== Nrf1 (Nuclear respiratory factor 1), Rattus norvegicus ==

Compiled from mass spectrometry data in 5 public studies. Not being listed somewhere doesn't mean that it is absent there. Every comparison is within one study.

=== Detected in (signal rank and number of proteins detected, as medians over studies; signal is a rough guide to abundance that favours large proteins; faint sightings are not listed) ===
- R28 cells | no. 1700 of 4200 (1 study)
- thymus | no. 1900 of 3800 (1 study)
- Sertoli cells | no. 2700 of 4400 (1 study)
- spermatocytes | no. 2800 of 4300 (1 study)
- spinal cord | no. 4200 of 7100 (1 study)
- INS-1E cells | no. 5000 of 10000 (1 study)

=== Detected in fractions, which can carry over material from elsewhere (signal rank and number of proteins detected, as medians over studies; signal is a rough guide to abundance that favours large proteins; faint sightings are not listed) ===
- INS-1E cells, nucleus | no. 2600 of 9300 (1 study)

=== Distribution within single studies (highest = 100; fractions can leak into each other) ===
- fractions of INS-1E cells: nucleus 100, membranes 60, whole 33, cytoplasm 29

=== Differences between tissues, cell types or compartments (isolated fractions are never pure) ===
- nucleus vs total lysate, in Rattus norvegicus INS-1E cells: 2.8× higher (n=3)